**Krt17 (Keratin, type I cytoskeletal 17) in Mus musculus [Q9QWL7]**

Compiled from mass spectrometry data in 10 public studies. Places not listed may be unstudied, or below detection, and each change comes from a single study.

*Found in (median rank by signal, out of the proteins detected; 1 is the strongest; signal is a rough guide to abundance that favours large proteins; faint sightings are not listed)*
tear fluid [#31 of 1100 (1 study)]
back skin [#79 of 3600 (1 study)]
forepaw [#130 of 3500 (1 study)]
saliva [#130 of 2700 (1 study)]
skin [#180 of 2700 (3 studies, 44 to 190)]
back skin dermis [#180 of 1900 (1 study)]
ear dermis [#250 of 2000 (1 study)]
cornea [#370 of 1100 (1 study)]

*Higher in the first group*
RDEB vs wild type, 3-4 weeks old, in forepaws of mice: 3.1-fold (n=3)
14-week-old vs 4-week-old females, in paw skin (dermis and epidermis) of C57BL/6J mice: 1.7-fold (n=4)

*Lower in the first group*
zileuton vs vehicle gel, both with imiquimod, in back skin of adult mice: 1.6-fold (n=6)
cligosiban vs vehicle gel, both with imiquimod, in back skin of adult mice: 1.6-fold (n=6)
anti-IL-17RA antibody vs vehicle gel, both with imiquimod, in back skin of adult mice: 1.7-fold (n=6)